Title: Vitis vinifera Electron transfer flavoprotein subunit alpha (VIT_19s0177g00220) [D7T0B5]

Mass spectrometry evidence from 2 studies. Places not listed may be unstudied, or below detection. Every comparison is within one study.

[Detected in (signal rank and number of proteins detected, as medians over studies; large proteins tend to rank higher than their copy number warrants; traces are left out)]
- leaf	#1100 of 2900 (1 study)
- leaf (Vitis vinifera with Grapevine red blotch virus)	#1100 of 3000 (1 study)
- leaf petiole (Vitis vinifera with Grapevine red blotch virus)	#1700 of 4000 (1 study)
- leaf petiole	#1700 of 3900 (1 study)

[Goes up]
- berry mesocarp of Niagara Rosada grapevine | post-veraison vs pre-veraison | 2.7× (n=3)
- berry mesocarp of Niagara Rosada grapevine | post-veraison vs veraison | 2.8× (n=3)